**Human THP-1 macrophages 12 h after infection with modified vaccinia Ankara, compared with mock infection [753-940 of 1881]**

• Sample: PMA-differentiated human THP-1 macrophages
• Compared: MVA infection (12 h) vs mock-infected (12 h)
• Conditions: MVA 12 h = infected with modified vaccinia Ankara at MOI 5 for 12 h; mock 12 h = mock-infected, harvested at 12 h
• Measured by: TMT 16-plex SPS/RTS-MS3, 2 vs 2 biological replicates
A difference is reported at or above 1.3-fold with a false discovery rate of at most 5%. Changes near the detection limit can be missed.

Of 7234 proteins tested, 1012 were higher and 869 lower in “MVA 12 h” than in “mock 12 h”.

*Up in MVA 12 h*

| Gene | Accession | Name | Fold change |
| --- | --- | --- | --- |
| SAMM50 | Q9Y512 | Sorting and assembly machinery component 50 homolog | 1.5x |
| MTA3 | Q9BTC8 | Metastasis-associated protein MTA3 | 1.5x |
| GNAI3 | P08754 | Guanine nucleotide-binding protein G(i) subunit alpha-3 | 1.5x |
| CD40 | P25942 | Tumor necrosis factor receptor superfamily member 5 | 1.5x |
| H4C1 | P62805 | Histone H4 | 1.5x |
| SDF2L1 | Q9HCN8 | Stromal cell-derived factor 2-like protein 1 | 1.5x |
| DNAH17 | Q9UFH2 | Dynein axonemal heavy chain 17 | 1.5x |
| PLCH1 | Q4KWH8 | 1-phosphatidylinositol 4,5-bisphosphate phosphodiesterase eta-1 | 1.5x |
| GAS6 | Q14393 | Growth arrest-specific protein 6 | 1.5x |
| ACADS | P16219 | Short-chain specific acyl-CoA dehydrogenase, mitochondrial | 1.5x |
| NDUFA13 | Q9P0J0 | NADH dehydrogenase [ubiquinone] 1 alpha subcomplex subunit 13 | 1.5x |
| TOMM5 | Q8N4H5 | Mitochondrial import receptor subunit TOM5 homolog | 1.5x |
| PTGS1 | P23219 | Prostaglandin G/H synthase 1 | 1.5x |
| EPHX1 | P07099 | Epoxide hydrolase 1 | 1.5x |
| BCKDHA | P12694 | 2-oxoisovalerate dehydrogenase subunit alpha, mitochondrial | 1.5x |
| IDH3B | O43837 | Isocitrate dehydrogenase [NAD] subunit beta, mitochondrial | 1.5x |
| ETFDH | Q16134 | Electron transfer flavoprotein-ubiquinone oxidoreductase, mitochondrial | 1.5x |
| CLYBL | Q8N0X4 | Citramalyl-CoA lyase, mitochondrial | 1.5x |
| PGAM5 | Q96HS1 | Serine/threonine-protein phosphatase PGAM5, mitochondrial | 1.5x |
| TFAM | Q00059 | Transcription factor A, mitochondrial | 1.5x |
| FKBP7 | Q9Y680 | Peptidyl-prolyl cis-trans isomerase FKBP7 | 1.5x |
| PEX11B | O96011 | Peroxisomal membrane protein 11B | 1.5x |
| ATP5F1B | P06576 | ATP synthase F(1) complex subunit beta, mitochondrial | 1.5x |
| SLC2A3 | P11169 | Solute carrier family 2, facilitated glucose transporter member 3 | 1.5x |
| SFXN4 | Q6P4A7 | Sideroflexin-4 | 1.5x |
| ABHD17B | Q5VST6 | Alpha/beta hydrolase domain-containing protein 17B | 1.5x |
| VDAC3 | Q9Y277 | Non-selective voltage-gated ion channel VDAC3 | 1.5x |
| ACAT1 | P24752 | Acetyl-CoA acetyltransferase, mitochondrial | 1.5x |
| PXMP2 | Q9NR77 | Peroxisomal membrane protein 2 | 1.5x |
| PLD1 | Q13393 | Phospholipase D1 | 1.5x |
| SLC38A1 | Q9H2H9 | Sodium-coupled neutral amino acid symporter 1 | 1.5x |
| UQCRC2 | P22695 | Cytochrome b-c1 complex subunit 2, mitochondrial | 1.5x |
| PHIP | Q8WWQ0 | PH-interacting protein | 1.5x |
| ATP1A3 | P13637 | Sodium/potassium-transporting ATPase subunit alpha-3 | 1.5x |
| BDH1 | Q02338 | D-beta-hydroxybutyrate dehydrogenase, mitochondrial | 1.5x |
| TRAP1 | Q12931 | Heat shock protein 75 kDa, mitochondrial | 1.5x |
| ADGRE5 | P48960 | Adhesion G protein-coupled receptor E5 | 1.5x |
| NNT | Q13423 | NAD(P) transhydrogenase, mitochondrial | 1.5x |
| ERLIN1 | O75477 | Erlin-1 | 1.5x |
| RFC3 | P40938 | Replication factor C subunit 3 | 1.5x |
| PIGT | Q969N2 | GPI-anchor transamidase component PIGT | 1.5x |
| C1QBP | Q07021 | Complement component 1 Q subcomponent-binding protein, mitochondrial | 1.5x |
| NUCB2 | P80303 | Nucleobindin-2 | 1.5x |
| ECHDC2 | Q86YB7 | Enoyl-CoA hydratase domain-containing protein 2, mitochondrial | 1.5x |
| DNAJC19 | Q96DA6 | Mitochondrial import inner membrane translocase subunit TIM14 | 1.5x |
| OXNAD1 | Q96HP4 | Oxidoreductase NAD-binding domain-containing protein 1 | 1.5x |
| MTX2 | O75431 | Metaxin-2 | 1.5x |
| CRTAP | O75718 | Cartilage-associated protein | 1.5x |
| RAB32 | Q13637 | Ras-related protein Rab-32 | 1.5x |
| RECK | O95980 | Reversion-inducing cysteine-rich protein with Kazal motifs | 1.5x |
| GLDC | P23378 | Glycine dehydrogenase (decarboxylating), mitochondrial | 1.5x |
| CES1 | P23141 | Liver carboxylesterase 1 | 1.5x |
| MYO18A | Q92614 | Unconventional myosin-XVIIIa | 1.5x |
| GSDMD | P57764 | Gasdermin-D | 1.5x |
| CNPY3 | Q9BT09 | Protein canopy homolog 3 | 1.5x |
| EMC1 | Q8N766 | ER membrane protein complex subunit 1 | 1.5x |
| SUCLG2 | Q96I99 | Succinate--CoA ligase [GDP-forming] subunit beta, mitochondrial | 1.5x |
| HINT2 | Q9BX68 | Adenosine 5'-monophosphoramidase HINT2 | 1.5x |
| TTC7B | Q86TV6 | Tetratricopeptide repeat protein 7B | 1.5x |
| PRKCB | P05771 | Protein kinase C beta type | 1.5x |
| PCCA | P05165 | Propionyl-CoA carboxylase alpha chain, mitochondrial | 1.5x |
| ERO1B | Q86YB8 | ERO1-like protein beta | 1.5x |
| MESD | Q14696 | LRP chaperone MESD | 1.5x |
| HSPE1 | P61604 | 10 kDa heat shock protein, mitochondrial | 1.5x |
| PRKCSH | P14314 | Glucosidase 2 subunit beta | 1.5x |
| SDHB | P21912 | Succinate dehydrogenase [ubiquinone] iron-sulfur subunit, mitochondrial | 1.5x |
| ALDH5A1 | P51649 | Succinate-semialdehyde dehydrogenase, mitochondrial | 1.5x |
| EMC8 | O43402 | ER membrane protein complex subunit 8 | 1.5x |
| IVD | P26440 | Isovaleryl-CoA dehydrogenase, mitochondrial | 1.5x |
| MICAL3 | Q7RTP6 | [F-actin]-monooxygenase MICAL3 | 1.5x |
| TOMM40 | O96008 | Mitochondrial import receptor subunit TOM40 homolog | 1.5x |
| MRPL22 | Q9NWU5 | Large ribosomal subunit protein uL22m | 1.5x |
| WIPI2 | Q9Y4P8 | WD repeat domain phosphoinositide-interacting protein 2 | 1.5x |
| SUCLG1 | P53597 | Succinate--CoA ligase [ADP/GDP-forming] subunit alpha, mitochondrial | 1.5x |
| HDHD3 | Q9BSH5 | Haloacid dehalogenase-like hydrolase domain-containing protein 3 | 1.5x |
| CLGN | O14967 | Calmegin | 1.5x |
| ITGAV | P06756 | Integrin alpha-V | 1.5x |
| ADCY9 | O60503 | Adenylate cyclase type 9 | 1.5x |
| HMGCL | P35914 | Hydroxymethylglutaryl-CoA lyase, mitochondrial | 1.5x |
| ZMYM4 | Q5VZL5 | Zinc finger MYM-type protein 4 | 1.5x |
| NDUFV1 | P49821 | NADH dehydrogenase [ubiquinone] flavoprotein 1, mitochondrial | 1.5x |
| CCL3L1 | P16619 | C-C motif chemokine 3-like 1 | 1.5x |
| NDUFB3 | O43676 | NADH dehydrogenase [ubiquinone] 1 beta subcomplex subunit 3 | 1.5x |
| POGLUT3 | Q7Z4H8 | Protein O-glucosyltransferase 3 | 1.5x |
| NDUFA7 | O95182 | NADH dehydrogenase [ubiquinone] 1 alpha subcomplex subunit 7 | 1.5x |
| ALDH1B1 | P30837 | Aldehyde dehydrogenase X, mitochondrial | 1.5x |
| DGLUCY | Q7Z3D6 | D-glutamate cyclase, mitochondrial | 1.5x |
| H2AX | P16104 | Histone H2AX | 1.5x |
| GLUD1 | P00367 | Glutamate dehydrogenase 1, mitochondrial | 1.5x |
| WARS2 | Q9UGM6 | Tryptophan--tRNA ligase, mitochondrial | 1.5x |
| SLC27A2 | O14975 | Long-chain fatty acid transport protein 2 | 1.5x |
| MCM2 | P49736 | DNA replication licensing factor MCM2 | 1.5x |
| COLGALT1 | Q8NBJ5 | Procollagen galactosyltransferase 1 | 1.5x |
| PPIC | P45877 | Peptidyl-prolyl cis-trans isomerase C | 1.5x |

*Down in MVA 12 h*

| Symbol | Protein id | Protein name | Fold change |
| --- | --- | --- | --- |
| SQSTM1 | Q13501 | Sequestosome-1 | 1.6x |
| CHEK1 | O14757 | Serine/threonine-protein kinase Chk1 | 1.6x |
| TNFAIP8L3 | Q5GJ75 | Tumor necrosis factor alpha-induced protein 8-like protein 3 | 1.6x |
| GLT8D1 | Q68CQ7 | Glycosyltransferase 8 domain-containing protein 1 | 1.6x |
| NUDCD3 | Q8IVD9 | NudC domain-containing protein 3 | 1.6x |
| POLR2I | P36954 | DNA-directed RNA polymerase II subunit RPB9 | 1.6x |
| SUFU | Q9UMX1 | Suppressor of fused homolog | 1.6x |
| ISG20L2 | Q9H9L3 | Interferon-stimulated 20 kDa exonuclease-like 2 | 1.6x |
| TPRN | Q4KMQ1 | Taperin | 1.6x |
| ZBTB17 | Q13105 | Zinc finger and BTB domain-containing protein 17 | 1.6x |
| DDX52 | Q9Y2R4 | Probable ATP-dependent RNA helicase DDX52 | 1.6x |
| GABARAPL1 | Q9H0R8 | Gamma-aminobutyric acid receptor-associated protein-like 1 | 1.6x |
| STXBP4 | Q6ZWJ1 | Syntaxin-binding protein 4 | 1.6x |
| GOLM1 | Q8NBJ4 | Golgi membrane protein 1 | 1.6x |
| GATAD2A | Q86YP4 | Transcriptional repressor p66-alpha | 1.6x |
| DNAJB6 | O75190 | DnaJ homolog subfamily B member 6 | 1.6x |
| GLA | P06280 | Alpha-galactosidase A | 1.6x |
| SLF2 | Q8IX21 | SMC5-SMC6 complex localization factor protein 2 | 1.6x |
| PPT1 | P50897 | Palmitoyl-protein thioesterase 1 | 1.6x |
| CTU1 | Q7Z7A3 | Cytoplasmic tRNA 2-thiolation protein 1 | 1.6x |
| RWDD2A | Q9UIY3 | RWD domain-containing protein 2A | 1.6x |
| GRN | P28799 | Progranulin | 1.6x |
| BIRC2 | Q13490 | Baculoviral IAP repeat-containing protein 2 | 1.6x |
| HSBP1 | O75506 | Heat shock factor-binding protein 1 | 1.6x |
| PAPOLG | Q9BWT3 | Poly(A) polymerase gamma | 1.6x |
| ABT1 | Q9ULW3 | Activator of basal transcription 1 | 1.6x |
| NOP53 | Q9NZM5 | Ribosome biogenesis protein NOP53 | 1.6x |
| RILPL2 | Q969X0 | RILP-like protein 2 | 1.6x |
| DOK3 | Q7L591 | Docking protein 3 | 1.6x |
| PRKACA | P17612 | cAMP-dependent protein kinase catalytic subunit alpha | 1.6x |
| CRYBB1 | P53674 | Beta-crystallin B1 | 1.6x |
| SUV39H1 | O43463 | Histone-lysine N-methyltransferase SUV39H1 | 1.6x |
| FAM193B | Q96PV7 | Protein FAM193B | 1.6x |
| STX6 | O43752 | Syntaxin-6 | 1.6x |
| VSIR | Q9H7M9 | V-type immunoglobulin domain-containing suppressor of T-cell activation | 1.6x |
| GLTP | Q9NZD2 | Glycolipid transfer protein | 1.6x |
| HSPG2 | P98160 | Basement membrane-specific heparan sulfate proteoglycan core protein | 1.6x |
| AKAP13 | Q12802 | A-kinase anchor protein 13 | 1.6x |
| PLA2G15 | Q8NCC3 | Lysosomal phospholipase A and acyltransferase | 1.6x |
| SENP6 | Q9GZR1 | Sentrin-specific protease 6 | 1.6x |
| USP33 | Q8TEY7 | Ubiquitin carboxyl-terminal hydrolase 33 | 1.6x |
| PLIN2 | Q99541 | Perilipin-2 | 1.6x |
| SCAPER | Q9BY12 | S phase cyclin A-associated protein in the endoplasmic reticulum | 1.6x |
| NFATC2IP | Q8NCF5 | NFATC2-interacting protein | 1.6x |
| GPATCH4 | Q5T3I0 | G patch domain-containing protein 4 | 1.6x |
| PRDM15 | P57071 | PR domain zinc finger protein 15 | 1.6x |
| ADAM9 | Q13443 | Disintegrin and metalloproteinase domain-containing protein 9 | 1.6x |
| AEBP2 | Q6ZN18 | Zinc finger protein AEBP2 | 1.6x |
| ADI1 | Q9BV57 | Acireductone dioxygenase | 1.6x |
| KLHL26 | Q53HC5 | Kelch-like protein 26 | 1.6x |
| ASB6 | Q9NWX5 | Ankyrin repeat and SOCS box protein 6 | 1.6x |
| CFAP58 | Q5T655 | Cilia- and flagella-associated protein 58 | 1.6x |
| RUNX3 | Q13761 | Runt-related transcription factor 3 | 1.6x |
| BRD9 | Q9H8M2 | Bromodomain-containing protein 9 | 1.6x |
| TATDN2 | Q93075 | 3'-5' RNA nuclease TATDN2 | 1.6x |
| KDM4A | O75164 | Lysine-specific demethylase 4A | 1.6x |
| ANKRD52 | Q8NB46 | Serine/threonine-protein phosphatase 6 regulatory ankyrin repeat subunit C | 1.6x |
| MAP3K11 | Q16584 | Mitogen-activated protein kinase kinase kinase 11 | 1.5x |
| GIPC1 | O14908 | PDZ domain-containing protein GIPC1 | 1.5x |
| FADS2 | O95864 | Acyl-CoA 6-desaturase | 1.5x |
| TAX1BP1 | Q86VP1 | Tax1-binding protein 1 | 1.5x |
| STYX | Q8WUJ0 | Serine/threonine/tyrosine-interacting protein | 1.5x |
| KLHL28 | Q9NXS3 | Kelch-like protein 28 | 1.5x |
| ZBTB21 | Q9ULJ3 | Zinc finger and BTB domain-containing protein 21 | 1.5x |
| SPHK1 | Q9NYA1 | Sphingosine kinase 1 | 1.5x |
| MAST3 | O60307 | Microtubule-associated serine/threonine-protein kinase 3 | 1.5x |
| SDF4 | Q9BRK5 | 45 kDa calcium-binding protein | 1.5x |
| ENDOG | Q14249 | Endonuclease G, mitochondrial | 1.5x |
| TAB2 | Q9NYJ8 | TGF-beta-activated kinase 1 and MAP3K7-binding protein 2 | 1.5x |
| DESI1 | Q6ICB0 | Desumoylating isopeptidase 1 | 1.5x |
| SH3BP2 | P78314 | SH3 domain-binding protein 2 | 1.5x |
| ZNHIT6 | Q9NWK9 | Box C/D snoRNA protein 1 | 1.5x |
| SLC25A33 | Q9BSK2 | Solute carrier family 25 member 33 | 1.5x |
| HMCES | Q96FZ2 | Abasic site processing protein HMCES | 1.5x |
| TNFAIP1 | Q13829 | BTB/POZ domain-containing adapter for CUL3-mediated RhoA degradation protein 2 | 1.5x |
| USP11 | P51784 | Ubiquitin carboxyl-terminal hydrolase 11 | 1.5x |
| HDAC7 | Q8WUI4 | Histone deacetylase 7 | 1.5x |
| CEP78 | Q5JTW2 | Centrosomal protein of 78 kDa | 1.5x |
| CSNK1E | P49674 | Casein kinase I isoform epsilon | 1.5x |
| ANKRD46 | Q86W74 | Ankyrin repeat domain-containing protein 46 | 1.5x |
| RASSF5 | Q8WWW0 | Ras association domain-containing protein 5 | 1.5x |
| OPTN | Q96CV9 | Optineurin | 1.5x |
| ALKBH5 | Q6P6C2 | RNA demethylase ALKBH5 | 1.5x |
| ATAD2 | Q6PL18 | ATPase family AAA domain-containing protein 2 | 1.5x |
| ZNF281 | Q9Y2X9 | Zinc finger protein 281 | 1.5x |
| SSBP3 | Q9BWW4 | Single-stranded DNA-binding protein 3 | 1.5x |
| CFAP298 | P57076 | Cilia- and flagella-associated protein 298 | 1.5x |
| NPHP4 | O75161 | Nephrocystin-4 | 1.5x |
| TCF25 | Q9BQ70 | Ribosome quality control complex subunit TCF25 | 1.5x |
| NIN | Q8N4C6 | Ninein | 1.5x |
| SESTD1 | Q86VW0 | SEC14 domain and spectrin repeat-containing protein 1 | 1.5x |
| PER1 | O15534 | Period circadian protein homolog 1 | 1.5x |
| RABAC1 | Q9UI14 | Prenylated Rab acceptor protein 1 | 1.5x |
| MIEN1 | Q9BRT3 | Migration and invasion enhancer 1 | 1.5x |